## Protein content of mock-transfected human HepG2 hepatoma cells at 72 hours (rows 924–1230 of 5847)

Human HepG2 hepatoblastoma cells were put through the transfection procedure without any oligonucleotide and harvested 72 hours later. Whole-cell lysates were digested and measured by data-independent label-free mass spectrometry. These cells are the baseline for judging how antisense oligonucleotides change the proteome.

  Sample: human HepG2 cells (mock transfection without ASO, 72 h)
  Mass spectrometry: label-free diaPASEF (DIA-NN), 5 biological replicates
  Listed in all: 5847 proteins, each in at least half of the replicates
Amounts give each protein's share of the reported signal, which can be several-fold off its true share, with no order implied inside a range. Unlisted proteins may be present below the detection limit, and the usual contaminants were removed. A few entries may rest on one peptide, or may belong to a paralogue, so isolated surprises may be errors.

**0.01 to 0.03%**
gene,accession,name
ACAA1,P09110,"3-ketoacyl-CoA thiolase, peroxisomal"
ACADVL,P49748,"Very long-chain specific acyl-CoA dehydrogenase, mitochondrial"
ACSS3,Q9H6R3,"Acyl-CoA synthetase short-chain family member 3, mitochondrial"
ACY1,Q03154,Aminoacylase-1
ADI1,Q9BV57,Acireductone dioxygenase
ADK,P55263,Adenosine kinase
ADSL,P30566,Adenylosuccinate lyase
ADSS2,P30520,Adenylosuccinate synthetase isozyme 2
AFG3L2,Q9Y4W6,Mitochondrial inner membrane m-AAA protease component AFG3L2
AGRN,O00468,Agrin
AIFM1,O95831,"Apoptosis-inducing factor 1, mitochondrial"
AIMP2,Q13155,Aminoacyl tRNA synthase complex-interacting multifunctional protein 2
AKR1B15,C9JRZ8,Aldo-keto reductase family 1 member B15
ALDH9A1,P49189,4-trimethylaminobutyraldehyde dehydrogenase
ANP32E,Q9BTT0,Acidic leucine-rich nuclear phosphoprotein 32 family member E
ANPEP,P15144,Aminopeptidase N
ANXA7,P20073,Annexin A7
AP1G1,O43747,AP-1 complex subunit gamma-1
ARHGAP18,Q8N392,Rho GTPase-activating protein 18
ARID3A,Q99856,AT-rich interactive domain-containing protein 3A
ARL1,P40616,ADP-ribosylation factor-like protein 1
ARL3,P36405,ADP-ribosylation factor-like protein 3
ARPC3,O15145,Actin-related protein 2/3 complex subunit 3
ATP1B3,P54709,Sodium/potassium-transporting ATPase subunit beta-3
ATP2B1,P20020,Plasma membrane calcium-transporting ATPase 1
B2M,P61769,Beta-2-microglobulin
BAG6,P46379,Large proline-rich protein BAG6
BYSL,Q13895,Bystin
BZW1,Q7L1Q6,eIF5-mimic protein 2
BZW2,Q9Y6E2,eIF5-mimic protein 1
C3,P01024,Complement C3
CADM1,Q9BY67,Cell adhesion molecule 1
CAPN1,P07384,Calpain-1 catalytic subunit
CAPNS1,P04632,Calpain small subunit 1
CAPRIN1,Q14444,Caprin-1
CBR1,P16152,Carbonyl reductase [NADPH] 1
CHCHD3,Q9NX63,MICOS complex subunit MIC19
CIAPIN1,Q6FI81,Anamorsin
CIRBP,Q14011,Cold-inducible RNA-binding protein
COA3,Q9Y2R0,"Cytochrome c oxidase assembly factor 3 homolog, mitochondrial"
COASY,Q13057,Bifunctional coenzyme A synthase
COLGALT1,Q8NBJ5,Procollagen galactosyltransferase 1
COMT,P21964,Catechol O-methyltransferase
CPNE6,O95741,Copine-6
CPOX,P36551,"Oxygen-dependent coproporphyrinogen-III oxidase, mitochondrial"
CSNK2A1,P68400,Casein kinase II subunit alpha
CTNNB1,P35222,Catenin beta-1
CTSA,P10619,Lysosomal protective protein
CUTC,Q9NTM9,Copper homeostasis protein cutC homolog
CYC1,P08574,"Cytochrome c1, heme protein, mitochondrial"
CYCS,P99999,Cytochrome c
DAP3,P51398,Small ribosomal subunit protein mS29
DCTPP1,Q9H773,dCTP pyrophosphatase 1
DDX1,Q92499,ATP-dependent RNA helicase DDX1
DDX18,Q9NVP1,ATP-dependent RNA helicase DDX18
DDX6,P26196,Probable ATP-dependent RNA helicase DDX6
DECR1,Q16698,"2,4-dienoyl-CoA reductase [(3E)-enoyl-CoA-producing], mitochondrial"
DHCR7,Q9UBM7,7-dehydrocholesterol reductase
DHX29,Q7Z478,ATP-dependent RNA helicase DHX29
DIAPH1,O60610,Protein diaphanous homolog 1
DLD,P09622,"Dihydrolipoyl dehydrogenase, mitochondrial"
DNAJA1,P31689,DnaJ homolog subfamily A member 1
DNAJB1,P25685,DnaJ homolog subfamily B member 1
DNAJB11,Q9UBS4,DnaJ homolog subfamily B member 11
DNAJC8,O75937,DnaJ homolog subfamily C member 8
DYNLRB2,Q8TF09,Dynein light chain roadblock-type 2
ECHS1,P30084,"Enoyl-CoA hydratase, mitochondrial"
ECI2,O75521,Enoyl-CoA delta isomerase 2
EIF3E,P60228,Eukaryotic translation initiation factor 3 subunit E
EIF3H,O15372,Eukaryotic translation initiation factor 3 subunit H
EIF4E,P06730,Eukaryotic translation initiation factor 4E
EIF4G2,P78344,Eukaryotic translation initiation factor 4 gamma 2
EIF4G3,O43432,Eukaryotic translation initiation factor 4 gamma 3
ENO2,P09104,Gamma-enolase
EPB41L2,O43491,Band 4.1-like protein 2
EPDR1,Q9UM22,Mammalian ependymin-related protein 1
EPS8L2,Q9H6S3,Epidermal growth factor receptor kinase substrate 8-like protein 2
ERLIN1,O75477,Erlin-1
ERMP1,Q7Z2K6,Endoplasmic reticulum metallopeptidase 1
ERO1B,Q86YB8,ERO1-like protein beta
ETF1,P62495,Eukaryotic peptide chain release factor subunit 1
FAH,P16930,Fumarylacetoacetase
FARSA,Q9Y285,Phenylalanine--tRNA ligase alpha subunit
FKBP1A,P62942,Peptidyl-prolyl cis-trans isomerase FKBP1A
FXR1,P51114,RNA-binding protein FXR1
GALE,Q14376,UDP-glucose 4-epimerase
GCSH,P23434,"Glycine cleavage system H protein, mitochondrial"
GGT3P,A6NGU5,Putative glutathione hydrolase 3 proenzyme
GLDC,P23378,"Glycine dehydrogenase (decarboxylating), mitochondrial"
GLG1,Q92896,Golgi apparatus protein 1
GMPS,P49915,GMP synthase [glutamine-hydrolyzing]
GNL3,Q9BVP2,Guanine nucleotide-binding protein-like 3
GSPT1,P15170,Eukaryotic peptide chain release factor GTP-binding subunit ERF3A
GSPT2,Q8IYD1,Eukaryotic peptide chain release factor GTP-binding subunit ERF3B
GSR,P00390,"Glutathione reductase, mitochondrial"
GSTM3,P21266,Glutathione S-transferase Mu 3
HACD3,Q9P035,Very-long-chain (3R)-3-hydroxyacyl-CoA dehydratase 3
HAGH,Q16775,"Hydroxyacylglutathione hydrolase, mitochondrial"
HARS1,P12081,"Histidine--tRNA ligase, cytoplasmic"
HEATR1,Q9H583,HEAT repeat-containing protein 1
HLA-A,P04439,"HLA class I histocompatibility antigen, A alpha chain"
HM13,Q8TCT9,Signal peptide peptidase
HMGA1,P17096,High mobility group protein HMG-I/HMG-Y
HNRNPUL2,Q1KMD3,Heterogeneous nuclear ribonucleoprotein U-like protein 2
HRAS,P01112,GTPase HRas
HSD17B12,Q53GQ0,Very-long-chain 3-oxoacyl-CoA reductase
HSDL2,Q6YN16,Hydroxysteroid dehydrogenase-like protein 2
HSPH1,Q92598,Heat shock protein 105 kDa
IARS2,Q9NSE4,"Isoleucine--tRNA ligase, mitochondrial"
IDE,P14735,Insulin-degrading enzyme
IDH3A,P50213,"Isocitrate dehydrogenase [NAD] subunit alpha, mitochondrial"
IDI1,Q13907,Isopentenyl-diphosphate Delta-isomerase 1
IGF2BP2,Q9Y6M1,Insulin-like growth factor 2 mRNA-binding protein 2
IGF2R,P11717,Cation-independent mannose-6-phosphate receptor
IKBIP,Q70UQ0,Inhibitor of nuclear factor kappa-B kinase-interacting protein
IQGAP1,P46940,Ras GTPase-activating-like protein IQGAP1
IQGAP2,Q13576,Ras GTPase-activating-like protein IQGAP2
ISOC1,Q96CN7,Isochorismatase domain-containing protein 1
ITPA,Q9BY32,Inosine triphosphate pyrophosphatase
ITPR2,Q14571,"Inositol 1,4,5-trisphosphate-gated calcium channel ITPR2"
JPT2,Q9H910,Jupiter microtubule associated homolog 2
KPNA3,O00505,Importin subunit alpha-4
LAMC1,P11047,Laminin subunit gamma-1
LANCL1,O43813,Glutathione S-transferase LANCL1
LETM1,O95202,Mitochondrial proton/calcium exchanger protein
LSM4,Q9Y4Z0,U6 snRNA-associated Sm-like protein LSm4
LSM6,P62312,U6 snRNA-associated Sm-like protein LSm6
LTA4H,P09960,Leukotriene A-4 hydrolase
MARS1,P56192,"Methionine--tRNA ligase, cytoplasmic"
MCCC2,Q9HCC0,"Methylcrotonoyl-CoA carboxylase beta chain, mitochondrial"
MCM2,P49736,DNA replication licensing factor MCM2
MCTS1,Q9ULC4,Malignant T-cell-amplified sequence 1
MIX23,Q4VC31,Protein MIX23
MPDU1,O75352,Mannose-P-dolichol utilization defect 1 protein
MRPL13,Q9BYD1,Large ribosomal subunit protein uL13m
MRPL19,P49406,Large ribosomal subunit protein bL19m
MRPL50,Q8N5N7,Large ribosomal subunit protein mL50
MRPS16,Q9Y3D3,Small ribosomal subunit protein bS16m
MRPS22,P82650,Small ribosomal subunit protein mS22
MRPS23,Q9Y3D9,Small ribosomal subunit protein mS23
MRTO4,Q9UKD2,mRNA turnover protein 4 homolog
MT-ATP8,P03928,ATP synthase F(0) complex subunit 8
MTCH1,Q9NZJ7,Mitochondrial carrier homolog 1
MTDH,Q86UE4,Protein LYRIC
MYBBP1A,Q9BQG0,Myb-binding protein 1A
MYH11,P35749,Myosin-11
MYH14,Q7Z406,Myosin-14
MYO1A,Q9UBC5,Unconventional myosin-Ia
MYO1B,O43795,Unconventional myosin-Ib
NCEH1,Q6PIU2,Neutral cholesterol ester hydrolase 1
NDUFA10,O95299,"NADH dehydrogenase [ubiquinone] 1 alpha subcomplex subunit 10, mitochondrial"
NDUFAF2,Q8N183,NADH dehydrogenase [ubiquinone] 1 alpha subcomplex assembly factor 2
NDUFB1,O75438,NADH dehydrogenase [ubiquinone] 1 beta subcomplex subunit 1
NDUFB10,O96000,NADH dehydrogenase [ubiquinone] 1 beta subcomplex subunit 10
NDUFB3,O43676,NADH dehydrogenase [ubiquinone] 1 beta subcomplex subunit 3
NDUFB8,O95169,"NADH dehydrogenase [ubiquinone] 1 beta subcomplex subunit 8, mitochondrial"
NDUFS3,O75489,"NADH dehydrogenase [ubiquinone] iron-sulfur protein 3, mitochondrial"
NDUFS6,O75380,"NADH dehydrogenase [ubiquinone] iron-sulfur protein 6, mitochondrial"
NDUFS8,O00217,"NADH dehydrogenase [ubiquinone] iron-sulfur protein 8, mitochondrial"
NEU1,Q99519,Sialidase-1
NIPSNAP2,O75323,Protein NipSnap homolog 2
NNT,Q13423,"NAD(P) transhydrogenase, mitochondrial"
NRAS,P01111,GTPase NRas
NSDHL,Q15738,"Sterol-4-alpha-carboxylate 3-dehydrogenase, decarboxylating"
NSFL1C,Q9UNZ2,NSFL1 cofactor p47
NUBP1,P53384,Cytosolic Fe-S cluster assembly factor NUBP1
NUCB2,P80303,Nucleobindin-2
NUP54,Q7Z3B4,Nucleoporin p54
OAT,P04181,"Ornithine aminotransferase, mitochondrial"
OGFR,Q9NZT2,Opioid growth factor receptor
OSTC,Q9NRP0,Oligosaccharyltransferase complex subunit OSTC
OTUB1,Q96FW1,Ubiquitin thioesterase OTUB1
PABPC4,Q13310,Polyadenylate-binding protein 4
PACSIN2,Q9UNF0,Protein kinase C and casein kinase substrate in neurons protein 2
PAK2,Q13177,Serine/threonine-protein kinase PAK 2
PC,P11498,"Pyruvate carboxylase, mitochondrial"
PCYT2,Q99447,Ethanolamine-phosphate cytidylyltransferase
PDCD5,O14737,Programmed cell death protein 5
PDCD6,O75340,Programmed cell death protein 6
PDCD6IP,Q8WUM4,Programmed cell death 6-interacting protein
PDXK,O00764,Pyridoxal kinase
PEG10,Q86TG7,Retrotransposon-derived protein PEG10
PFAS,O15067,Phosphoribosylformylglycinamidine synthase
PFDN1,O60925,Prefoldin subunit 1
PFDN2,Q9UHV9,Prefoldin subunit 2
PGAM5,Q96HS1,"Serine/threonine-protein phosphatase PGAM5, mitochondrial"
PGLS,O95336,6-phosphogluconolactonase
PGRMC1,O00264,Membrane-associated progesterone receptor component 1
PLIN3,O60664,Perilipin-3
PLOD3,O60568,Multifunctional procollagen lysine hydroxylase and glycosyltransferase LH3
PMPCB,O75439,Mitochondrial-processing peptidase subunit beta
POFUT1,Q9H488,GDP-fucose protein O-fucosyltransferase 1
POLDIP2,Q9Y2S7,Polymerase delta-interacting protein 2
POLR1C,O15160,DNA-directed RNA polymerases I and III subunit RPAC1
PON2,Q15165,Serum paraoxonase/arylesterase 2
PPAT,Q06203,Amidophosphoribosyltransferase
PPM1G,O15355,Protein phosphatase 1G
PPP1CB,P62140,Serine/threonine-protein phosphatase PP1-beta catalytic subunit
PREB,Q9HCU5,Guanine nucleotide-exchange factor SEC12
PRIM1,P49642,DNA primase small subunit
PRPF19,Q9UMS4,Pre-mRNA-processing factor 19
PRPF40A,O75400,Pre-mRNA-processing factor 40 homolog A
PRPF6,O94906,Pre-mRNA-processing factor 6
PRXL2A,Q9BRX8,Peroxiredoxin-like 2A
PSMC5,P62195,26S proteasome regulatory subunit 8
PSMC6,P62333,26S proteasome regulatory subunit 10B
PSMD12,O00232,26S proteasome non-ATPase regulatory subunit 12
PSMD14,O00487,26S proteasome non-ATPase regulatory subunit 14
PSMD3,O43242,26S proteasome non-ATPase regulatory subunit 3
PSMD4,P55036,26S proteasome non-ATPase regulatory subunit 4
PSMD5,Q16401,26S proteasome non-ATPase regulatory subunit 5
PSMD6,Q15008,26S proteasome non-ATPase regulatory subunit 6
PTBP2,Q9UKA9,Polypyrimidine tract-binding protein 2
PTRHD1,Q6GMV3,Putative peptidyl-tRNA hydrolase PTRHD1
RAB10,P61026,Ras-related protein Rab-10
RAB11A,P62491,Ras-related protein Rab-11A
RAB13,P51153,Ras-related protein Rab-13
RAB14,P61106,Ras-related protein Rab-14
RAB5C,P51148,Ras-related protein Rab-5C
RAC1,P63000,Ras-related C3 botulinum toxin substrate 1
RAC2,P15153,Ras-related C3 botulinum toxin substrate 2
RALB,P11234,Ras-related protein Ral-B
RBBP7,Q16576,Histone-binding protein RBBP7
RBM25,P49756,RNA-binding protein 25
RNPEP,Q9H4A4,Aminopeptidase B
RPA3,P35244,Replication protein A 14 kDa subunit
RPL21,P46778,Large ribosomal subunit protein eL21
RPL36AL,Q969Q0,Ribosomal protein eL42-like
RPL7L1,Q6DKI1,Ribosomal protein uL30-like
RPS23,P62266,Small ribosomal subunit protein uS12
RRP9,O43818,U3 small nucleolar RNA-interacting protein 2
RRS1,Q15050,Ribosome biogenesis regulatory protein homolog
S100A1,P23297,Protein S100-A1
S100A13,Q99584,Protein S100-A13
S100A6,P06703,Protein S100-A6
SAMM50,Q9Y512,Sorting and assembly machinery component 50 homolog
SAR1B,Q9Y6B6,Small COPII coat GTPase SAR1B
SARDH,Q9UL12,"Sarcosine dehydrogenase, mitochondrial"
SBDS,Q9Y3A5,Ribosome maturation protein SBDS
SCARB1,Q8WTV0,Scavenger receptor class B member 1
SCFD1,Q8WVM8,Sec1 family domain-containing protein 1
SCP2,P22307,Sterol carrier protein 2
SCRN1,Q12765,Secernin-1
SDC1,P18827,Syndecan-1
SDHA,P31040,"Succinate dehydrogenase [ubiquinone] flavoprotein subunit, mitochondrial"
SEC61G,P60059,Protein transport protein Sec61 subunit gamma
SEPTIN3,Q9UH03,Neuronal-specific septin-3
SEPTIN7,Q16181,Septin-7
SERPINB6,P35237,Serpin B6
SF3A1,Q15459,Splicing factor 3A subunit 1
SF3A3,Q12874,Splicing factor 3A subunit 3
SFN,P31947,14-3-3 protein sigma
SFXN1,Q9H9B4,Sideroflexin-1
SGTA,O43765,Small glutamine-rich tetratricopeptide repeat-containing protein alpha
SHPRH,Q149N8,E3 ubiquitin-protein ligase SHPRH
SLC16A1,P53985,Monocarboxylate transporter 1
SLC25A10,Q9UBX3,Mitochondrial dicarboxylate carrier
SLC25A11,Q02978,Mitochondrial 2-oxoglutarate/malate carrier protein
SLC25A13,Q9UJS0,"Electrogenic aspartate/glutamate antiporter SLC25A13, mitochondrial"
SLC25A4,P12235,ADP/ATP translocase 1
SLC39A14,Q15043,Metal cation symporter ZIP14
SNRNP40,Q96DI7,U5 small nuclear ribonucleoprotein 40 kDa protein
SNRPD1,P62314,Small nuclear ribonucleoprotein Sm D1
SNRPD2,P62316,Small nuclear ribonucleoprotein Sm D2
SNRPN,P63162,Small nuclear ribonucleoprotein-associated protein N
SNX2,O60749,Sorting nexin-2
SPCS2,Q15005,Signal peptidase complex subunit 2
SPCS3,P61009,Signal peptidase complex subunit 3
SRP68,Q9UHB9,Signal recognition particle subunit SRP68
SRRT,Q9BXP5,Serrate RNA effector molecule homolog
SSR3,Q9UNL2,Translocon-associated protein subunit gamma
STAU1,O95793,Double-stranded RNA-binding protein Staufen homolog 1
STOML2,Q9UJZ1,"Stomatin-like protein 2, mitochondrial"
SUCLA2,Q9P2R7,"Succinate--CoA ligase [ADP-forming] subunit beta, mitochondrial"
SULT1A2,P50226,Sulfotransferase 1A2
SUMO1,P63165,Small ubiquitin-related modifier 1
TARDBP,Q13148,TAR DNA-binding protein 43
TCEA1,P23193,Transcription elongation factor A protein 1
TCOF1,Q13428,Treacle protein
TFAM,Q00059,"Transcription factor A, mitochondrial"
THRAP3,Q9Y2W1,Thyroid hormone receptor-associated protein 3
TIA1,P31483,Cytotoxic granule associated RNA binding protein TIA1
TIMM44,O43615,Mitochondrial import inner membrane translocase subunit TIM44
TM9SF2,Q99805,Transmembrane 9 superfamily member 2
TMED4,Q7Z7H5,Transmembrane emp24 domain-containing protein 4
TMEM214,Q6NUQ4,Transmembrane protein 214
TOMM22,Q9NS69,Mitochondrial import receptor subunit TOM22 homolog
TOP2B,Q02880,DNA topoisomerase 2-beta
TRA2B,P62995,Transformer-2 protein homolog beta
TRAPPC3,O43617,Trafficking protein particle complex subunit 3
TSFM,P43897,"Elongation factor Ts, mitochondrial"
TUBA1C,Q9BQE3,Tubulin alpha-1C chain
TXN2,Q99757,"Thioredoxin, mitochondrial"
UBE2K,P61086,Ubiquitin-conjugating enzyme E2 K
UBFD1,O14562,Ubiquitin domain-containing protein UBFD1
UBTF,P17480,Nucleolar transcription factor 1
UFM1,P61960,Ubiquitin-fold modifier 1
UMPS,P11172,Uridine 5'-monophosphate synthase
UQCRB,P14927,Cytochrome b-c1 complex subunit 7
UQCRC2,P22695,"Cytochrome b-c1 complex subunit 2, mitochondrial"
USP5,P45974,Ubiquitin carboxyl-terminal hydrolase 5
UTRN,P46939,Utrophin
VARS1,P26640,Valine--tRNA ligase
VPS26A,O75436,Vacuolar protein sorting-associated protein 26A
XPO1,O14980,Exportin-1
ZCCHC3,Q9NUD5,Zinc finger CCHC domain-containing protein 3
ZNF207,O43670,BUB3-interacting and GLEBS motif-containing protein ZNF207